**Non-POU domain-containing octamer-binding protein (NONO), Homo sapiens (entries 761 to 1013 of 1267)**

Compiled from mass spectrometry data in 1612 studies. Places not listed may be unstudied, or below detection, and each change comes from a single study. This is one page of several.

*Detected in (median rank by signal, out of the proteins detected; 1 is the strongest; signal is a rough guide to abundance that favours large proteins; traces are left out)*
left atrium  rank 840 of 5300 (1 study)
Hs68 cells  rank 400 of 1200 (1 study)
SGBS preadipocytes  rank 600 of 2600 (1 study)
high-grade glioma  rank 690 of 3500 (2 studies, 290 to 1100)
3D intestinal model (Homo sapiens with Entamoeba histolytica)  rank 410 of 1200 (1 study)
lung alveoli  rank 490 of 1700 (1 study)
lateral ganglionic eminence  rank 330 of 770 (1 study)
urinary bladder  rank 660 of 3100 (2 studies, 600 to 720)
distal colon  rank 480 of 1600 (1 study)
proximal colon  rank 480 of 1600 (1 study)
jejunal mucosa  rank 980 of 6400 (1 study)
SW1710 cells  rank 620 of 2500 (1 study)
muscle-tendon tissue  rank 680 of 3000 (1 study)
endometrial organoids  rank 400 of 1100 (1 study)
lung microvascular endothelial cells  rank 850 of 4600 (1 study)
macrophages  rank 760 of 3600 (2 studies, 570 to 960)
thrombus  rank 610 of 2300 (1 study)
3D intestinal model  rank 420 of 1100 (1 study)
lung fibroblasts on scaffold  rank 250 of 390 (1 study)
mitral valve  rank 700 of 3000 (1 study)
hepatocytes  rank 770 of 3500 (7 studies, 660 to 1200)
OCI-AML2 cells  rank 940 of 5200 (2 studies, 210 to 1700)
dorsal subventricular zone  rank 360 of 770 (1 study)
medial ganglionic eminence  rank 360 of 760 (1 study)
primary hepatocytes  rank 930 of 4900 (3 studies, 630 to 1200)
glomeruli  rank 530 of 1600 (3 studies, 260 to 930)
left atrial appendage  rank 620 of 2200 (1 study)
striatum  rank 390 of 840 (1 study)
heart  rank 800 of 3500 (4 studies, 350 to 1200)
olfactory bulb  rank 750 of 3000 (2 studies, 670 to 830)
hepatocyte spheroids  rank 770 of 3200 (3 studies, 610 to 860)
cerebral cortex  rank 920 of 4600 (6 studies, 320 to 1400)
meningioma  rank 490 of 1300 (2 studies, 260 to 730)
MNT-1 cells  rank 1000 of 5800 (2 studies, 230 to 1900)
mature scar  rank 520 of 1400 (1 study)
gingival epithelial cells  rank 460 of 1100 (1 study)
endometrium  rank 870 of 4000 (1 study)
jejunal enterocytes  rank 1100 of 6200 (1 study)
upper respiratory tract swabs (Homo sapiens with Severe acute respiratory syndrome coronavirus 2)  rank 490 of 1200 (1 study)
glioblastoma tumor  rank 800 of 3100 (1 study)
dental pulp  rank 420 of 870 (1 study)
coronary artery  rank 420 of 880 (1 study)
amnion  rank 660 of 2100 (1 study)
low-grade serous ovarian cancer cells  rank 840 of 3400 (1 study)
HFF cells infected with parasites (Toxoplasma gondii with Homo sapiens)  rank 920 of 4000 (1 study)
differentiated neural progenitor cells  rank 1100 of 5900 (1 study)
myospheres  rank 720 of 2500 (1 study)
terminal ileum  rank 580 of 1500 (1 study)
SCaBER cells  rank 1100 of 5400 (1 study)
brown adipocytes  rank 830 of 3100 (1 study)
maternal-fetal contact region  rank 520 of 1200 (1 study)
right atrial appendage  rank 960 of 3900 (1 study)
blastocyst  rank 1200 of 5800 (1 study)
NCI-H292 cells  rank 690 of 2000 (1 study)
mammary gland  rank 470 of 950 (1 study)
pancreatic cancer cell lines  rank 910 of 3500 (1 study)
skeletal muscle myotubes  rank 900 of 3400 (2 studies, 650 to 1100)
subcutaneous adipose tissue  rank 960 of 3900 (3 studies, 600 to 2000)
carotid artery  rank 720 of 2200 (1 study)
uterosacral ligament  rank 460 of 870 (1 study)
white matter  rank 880 of 3100 (4 studies, 490 to 1300)
RT-112 cells  rank 810 of 2600 (2 studies, 480 to 1100)
brain  rank 1100 of 4700 (5 studies, 330 to 2300)
bronchoalveolar lavage fluid  rank 720 of 2000 (3 studies, 140 to 1300)
substantia nigra  rank 1100 of 5000 (2 studies, 990 to 1300)
colon submucosa/wall  rank 890 of 3000 (1 study)
frontal cortex  rank 970 of 3500 (6 studies, 740 to 1800)
differentiated neurons  rank 930 of 3200 (1 study)
cerebellar white matter  rank 490 of 890 (1 study)
subplate  rank 480 of 830 (1 study)
dental pulp stem cells  rank 1100 of 4400 (1 study)
tumor interstitial fluid  rank 780 of 2200 (1 study)
ileal surface epithelium  rank 540 of 1100 (1 study)
tubulointerstitium  rank 600 of 1300 (1 study)
duodenum  rank 630 of 1300 (2 studies, 610 to 650)
visceral adipose tissue  rank 840 of 2400 (2 studies, 770 to 920)
appendix  rank 790 of 2000 (1 study)
HMEC-1 cells  rank 1000 of 3300 (1 study)
germinal vesicle oocytes  rank 1400 of 6000 (1 study)
interventricular septum  rank 1300 of 5400 (1 study)
chorionic villi  rank 710 of 1500 (1 study)
leukocytes  rank 560 of 880 (1 study)
sputum  rank 890 of 2200 (2 studies, 850 to 940)
spinal cord  rank 550 of 820 (1 study)
left ventricle  rank 1400 of 5000 (5 studies, 890 to 1600)
left ventricle myocardium  rank 1000 of 2800 (1 study)
MCF7-TR cells  rank 700 of 1300 (1 study)
carotid atherosclerotic plaque  rank 1100 of 3000 (2 studies, 1000 to 1200)
adipocytes  rank 1200 of 3700 (2 studies, 1000 to 1400)
brainstem  rank 1300 of 4000 (1 study)
dorsolateral prefrontal cortex  rank 1100 of 2800 (1 study)
NP/inner annulus fibrosus  rank 660 of 990 (1 study)
drain fluid  rank 810 of 1500 (1 study)
heart left ventricle  rank 1400 of 4300 (4 studies, 740 to 1800)
saliva  rank 740 of 1200 (1 study)
temporal cortex  rank 1500 of 4800 (2 studies, 1300 to 1800)
hepatocyte-like cells  rank 1300 of 3300 (1 study)
skeletal muscle  rank 1300 of 3200 (7 studies, 880 to 2800)
bile  rank 1000 of 2000 (2 studies, 940 to 1100)
hepatic progenitor cells  rank 1400 of 3400 (1 study)
premotor cortex  rank 1400 of 3700 (1 study)
placenta  rank 950 of 1600 (3 studies, 890 to 1200)
skeletal muscle fibers  rank 1100 of 2300 (2 studies, 990 to 1300)
tear fluid  rank 1400 of 3200 (2 studies, 960 to 1800)
intervertebral disc (Homo sapiens with Mycobacterium tuberculosis)  rank 900 of 1400 (1 study)
pancreatic tumor stroma  rank 1100 of 1900 (1 study)
dermal interstitial fluid  rank 880 of 1300 (1 study)
uterine fluid  rank 1200 of 2400 (1 study)
Tig120 fibroblasts  rank 1500 of 3500 (1 study)
MKN45 cells  rank 1400 of 2400 (1 study)
HFE145 cells  rank 1400 of 2400 (1 study)
cancer cell lines  rank 2300 of 6900 (2 studies, 34 to 4600)
amygdala  rank 1200 of 1700 (1 study)
soleus muscle  rank 2000 of 4700 (2 studies, 1100 to 2900)
infrarenal aorta  rank 1400 of 2300 (1 study)
iris  rank 1600 of 2800 (1 study)
decidua  rank 1300 of 1900 (1 study)
2-cell embryo  rank 2400 of 6100 (1 study)
urine  rank 1500 of 2300 (1 study)
NUGC-4 cells  rank 1500 of 2300 (1 study)
myocardium  rank 1700 of 2800 (1 study)
sperm  rank 2600 of 6300 (2 studies, 2300 to 2900)
adrenal medulla  rank 1600 of 2400 (1 study)
anus  rank 1800 of 2600 (1 study)
temporal lobe  rank 2500 of 3800 (1 study)

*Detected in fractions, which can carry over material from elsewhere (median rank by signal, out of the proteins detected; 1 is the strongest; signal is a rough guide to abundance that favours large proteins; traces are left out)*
Jurkat cells, nucleus  rank 9 of 1900 (1 study)
KBM-7 cells, chromatin  rank 12 of 3200 (1 study)
BEAS-2B cells, nucleus  rank 13 of 3600 (1 study)
HAP1 cells, nucleus  rank 13 of 2400 (1 study)
HEK293 cells, nucleoplasm  rank 18 of 3700 (2 studies, 15 to 20)
REH cells, nucleus  rank 11 of 1400 (1 study)
RPE1 cells, chromatin  rank 21 of 4600 (1 study)
kidney organoids, cellular fraction  rank 23 of 4100 (1 study)
fibroblasts, nucleus (Homo sapiens with Murine respirovirus)  rank 38 of 6600 (1 study)
HEK293T cells, FUS droplets  rank 23 of 2400 (1 study)
fibroblasts, nucleus  rank 40 of 6600 (1 study)
coronary artery endothelial cells, nucleus  rank 18 of 1200 (1 study)
MDA-MB-231 cells, nucleus  rank 36 of 4600 (1 study)
naive pluripotent stem cells, chromatin  rank 40 of 5600 (1 study)
HEK293F cells, nucleus  rank 41 of 5100 (1 study)
foreskin fibroblasts, nucleus  rank 41 of 4500 (1 study)
H1299 cells, nuclear inclusions  rank 41 of 3300 (1 study)
HEK293 cells, exported nanoparticle-condensate complexes  rank 37 of 2500 (1 study)
U2OS cells, chromatin  rank 46 of 3600 (2 studies, 30 to 61)
HEK293 cells, chromatin  rank 51 of 4500 (1 study)
rhabdomyosarcoma cells, membranes  rank 52 of 4500 (1 study)
U2OS cells, nucleus  rank 40 of 2300 (2 studies, 39 to 40)
fetal cortex cerebroids, soluble ECM fraction  rank 46 of 2800 (1 study)
glioblastoma cells, mitochondria-associated membranes  rank 79 of 7500 (1 study)
Huh7 cells, nucleus  rank 60 of 4200 (1 study)
HCT116 cells, nucleus  rank 52 of 3100 (4 studies, 31 to 85)
HEK293 cells, nucleus  rank 33 of 1200 (1 study)
engineered vascular tissue, ECM-enriched extract (guanidine)  rank 89 of 7800 (1 study)
kidney organoids, extracellular matrix  rank 62 of 3500 (1 study)
HEK293 cells, Sarkosyl-soluble fraction  rank 61 of 3300 (1 study)
SH-SY5Y cells, cell surface  rank 53 of 2300 (1 study)
K562 cells, NP-40-soluble fraction  rank 82 of 5400 (1 study)
SU-DHL-5 cells, chromatin  rank 66 of 3400 (1 study)
NCI-H358 cells in decellularized lung scaffold, extracellular matrix extract (Homo sapiens with Rattus norvegicus)  rank 63 of 3000 (1 study)
HD-MB03 cells, nucleus  rank 61 of 2200 (1 study)
HEK293T cells, gel filtration complex fractions  rank 53 of 1500 (1 study)
A549 cells, nucleus  rank 58 of 1500 (1 study)
HL-60 cells, nucleus  rank 66 of 1600 (2 studies, 40 to 93)
SH-SY5Y cells, extracellular neuromelanin-like granules  rank 75 of 1900 (1 study)
KU812 cells, RNA-binding proteome  rank 66 of 1400 (1 study)
NCCIT cells, membranes  rank 110 of 3400 (1 study)
HEK293F cells, sucrose cushion pellet  rank 87 of 2000 (1 study)
NGP cells, plasma membrane  rank 150 of 5500 (1 study)
U2OS cells, SDS-insoluble fraction  rank 68 of 1000 (1 study)
RPE1 cells, DNA-protein cross-links  rank 100 of 2200 (1 study)
breast cancer bone metastatic cells, Dact1 condensates  rank 72 of 1100 (1 study)
H9 embryonic stem cells, acid extractome  rank 24 of 110 (1 study)
IMR-90 cells, insoluble fraction  rank 200 of 7300 (1 study)
KE-37 cells, centrosomes  rank 140 of 3000 (1 study)
HL-60 cells, SMA-resistant membranes  rank 93 of 1400 (1 study)
fetal cortex cerebroids, cellular CHAPS-soluble fraction  rank 130 of 2700 (1 study)
PNT2 cells, membranes  rank 140 of 3000 (1 study)
iPSC-derived cardiac fibroblast matrix, decellularized extracellular matrix  rank 200 of 5700 (1 study)
HEK293 cells, soluble fraction  rank 190 of 4300 (1 study)
H522 cells, culture medium  rank 110 of 1300 (1 study)
OE21 cells, culture medium  rank 110 of 1200 (1 study)
iPSC-derived cortical neurons, insoluble fraction  rank 180 of 3200 (1 study)
U2OS cells, microtubule-enriched residue  rank 170 of 2800 (1 study)
MCF7 cells, nucleus  rank 100 of 980 (1 study)
IMR-90 cells, soluble fraction  rank 280 of 7100 (1 study)
stomach, ultrafiltrate fraction (<10 kDa)  rank 69 of 410 (1 study)
pancreatic cancer stem cells, culture medium  rank 130 of 1400 (1 study)
virions (Zaire ebolavirus with Homo sapiens)  rank 200 of 3300 (1 study)
mammary epithelial cells, ribosomes  rank 110 of 880 (1 study)
16HBE14o- cells, microvesicles  rank 220 of 3800 (1 study)
HEK293 cells, polysome fractions 11-20  rank 170 of 2300 (1 study)
HCT116 cells, nucleoli  rank 120 of 970 (1 study)
HEK293T cells, polyG inclusions  rank 85 of 520 (1 study)
SK-BR-3 cells, membranes  rank 190 of 2500 (1 study)
cerebral cortex, sarkosyl-insoluble fraction  rank 160 of 1800 (1 study)
frontal cortex, sarkosyl-insoluble fraction  rank 180 of 2100 (1 study)
NCI-H358 tumoroids, extracellular matrix extract  rank 200 of 2500 (1 study)
keratinocytes, integrin adhesion complexes  rank 150 of 1500 (1 study)
BV-173 cells, cell surface  rank 200 of 2500 (1 study)
MIA PaCa-2 cells, membranes  rank 200 of 2300 (1 study)
KG-1a cells, SMA-resistant membranes  rank 220 of 2700 (1 study)
MM.1S cells, cell surface  rank 240 of 2900 (1 study)
LAPC-4 cells, extracellular vesicles  rank 330 of 5600 (1 study)
pancreatic cancer cells, culture medium  rank 160 of 1300 (1 study)
KM12L4a cells, culture medium  rank 230 of 2700 (1 study)
MIA PaCa-2 cells, culture medium  rank 230 of 2500 (1 study)
MEG-01 cells, secretome  rank 220 of 2300 (1 study)
HEK293 cells, polysome fractions 9-10  rank 240 of 2900 (1 study)
H1703 cells, culture medium  rank 150 of 1100 (1 study)
MOLM-13 cells, mitochondria  rank 210 of 2100 (1 study)
AC16 cells, extracellular vesicles  rank 210 of 2000 (1 study)
BLaER1 cells, chromatin  rank 330 of 4800 (1 study)
kidney tubulointerstitium, extracellular matrix-enriched fraction  rank 200 of 1500 (1 study)
retina, RIPA buffer extract  rank 340 of 4600 (1 study)
retina, lysis buffer extract  rank 340 of 4400 (1 study)
iPSC-derived motor neurons, synaptosomes  rank 290 of 3300 (1 study)
MIHA cells, extracellular vesicles  rank 220 of 1800 (1 study)
Jurkat cells, extracellular vesicles  rank 340 of 4100 (2 studies, 320 to 370)
brain microvessels, microvessels  rank 220 of 1600 (1 study)
SUIT-2 cells, culture medium  rank 240 of 1900 (1 study)
fibroblasts, organelles  rank 460 of 6700 (1 study)
brain microvascular endothelial cells, culture medium  rank 230 of 1700 (1 study)
cerebral cortex, microvessels  rank 450 of 6100 (1 study)
retina, extracellular vesicles  rank 210 of 1300 (1 study)
brain microvascular endothelial cells, extracellular vesicles  rank 290 of 2200 (2 studies, 250 to 320)
RS4;11 cells, cell surface  rank 320 of 2600 (1 study)
NCI-H2081 cells, culture medium  rank 230 of 1400 (1 study)
HBEC34-KT cells, culture medium  rank 440 of 5000 (1 study)
MDA-MB-231 cells, extracellular vesicles  rank 270 of 1900 (2 studies, 160 to 380)
AGS cells, extracellular vesicles (Homo sapiens with Helicobacter pylori)  rank 250 of 1600 (1 study)
liver, mitochondria  rank 140 of 480 (1 study)
liver, low-speed pellet  rank 380 of 3600 (1 study)
AMO-1 cells, cell surface  rank 330 of 2600 (3 studies, 160 to 450)
engineered vascular tissue, soluble extract  rank 580 of 8100 (1 study)
ARH-77 cells, cell surface  rank 320 of 2500 (1 study)
HCT116 cells, membranes  rank 360 of 3100 (2 studies, 230 to 490)
SH-SY5Y cells, plasma membrane  rank 440 of 4600 (1 study)
brain, sarkosyl-insoluble fraction  rank 320 of 2500 (1 study)
ASC52telo cells, extracellular vesicles  rank 400 of 3700 (1 study)
stomach, ultrafiltrate below 10 kDa  rank 270 of 1700 (1 study)
NLF cells, plasma membrane  rank 430 of 4300 (1 study)
HCT116 cells, cytoplasm  rank 370 of 3200 (1 study)
H69AR cells, membranes  rank 190 of 830 (1 study)
A549 cells, culture medium  rank 360 of 2900 (2 studies, 350 to 380)
HEK293 cells, culture medium  rank 350 of 2500 (1 study)
breast cancer cell lines, culture medium  rank 270 of 1500 (1 study)
HEK293T cells, microsomes  rank 570 of 6400 (1 study)
L363 cells, cell surface  rank 390 of 3000 (1 study)
1411H cells, culture medium  rank 220 of 990 (1 study)
BEL-1 cells, cell surface  rank 340 of 2300 (1 study)
MCF-7 cells, extracellular vesicles  rank 350 of 2400 (2 studies, 320 to 380)
HCC4018 cells, culture medium  rank 280 of 1500 (1 study)
pancreatic cancer cell lines, nucleus  rank 390 of 2800 (1 study)